**Small molecules identified in agar cultures of 28 Aspergillus section Flavi species**

One strain from each of 28 species in Aspergillus section Flavi was grown for a week on Czapek yeast agar, and plugs of mycelium with agar were extracted for LC-MS/MS. The section includes aflatoxin-producing food contaminants such as A. flavus and A. parasiticus, as well as non-toxigenic species such as A. oryzae and A. sojae that are used to make fermented foods and enzymes. The compounds listed were identified by matching fragment spectra to libraries, with results pooled across all species.

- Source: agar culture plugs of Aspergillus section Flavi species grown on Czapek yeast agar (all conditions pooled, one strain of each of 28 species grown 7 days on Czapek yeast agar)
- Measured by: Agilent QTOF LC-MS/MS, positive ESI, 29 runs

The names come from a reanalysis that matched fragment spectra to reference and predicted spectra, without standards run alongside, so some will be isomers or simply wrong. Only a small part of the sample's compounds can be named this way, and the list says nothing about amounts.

- Agmatine	seen in 25 of 29 runs
- CAR 2:0	seen in 18 of 29 runs
- Glycerophosphocholine	seen in 17 of 29 runs
- pyroGlu-Pro	seen in 17 of 29 runs
- Spermidine	seen in 17 of 29 runs
- cyclo(Tyr-Pro)	seen in 11 of 29 runs
- Hypoxanthine	seen in 11 of 29 runs
- Aflatoxin B1	seen in 10 of 29 runs
- N6,N6,N6-Trimethyllysine	seen in 8 of 29 runs
- Lumichrome	seen in 6 of 29 runs
- Adenosine	seen in 5 of 29 runs
- Anthranilic acid	seen in 4 of 29 runs
- N6-Threonylcarbamoyladenosine	seen in 4 of 29 runs
- Cytosine	seen in 3 of 29 runs
- Sterigmatocystin	seen in 3 of 29 runs
- Norharmane	seen in 2 of 29 runs

Aflatoxin B1 was identified in 10 runs, and sterigmatocystin, an earlier intermediate on the same biosynthetic pathway, in 3, consistent with only some species in the section being toxigenic. Most other entries are primary metabolites such as polyamines, nucleosides and nucleobases, some of which may partly come from the yeast extract in the growth medium rather than from the fungi. Fungal-type secondary metabolites such as the diketopiperazine cyclo(Tyr-Pro) and the beta-carboline norharmane also appear.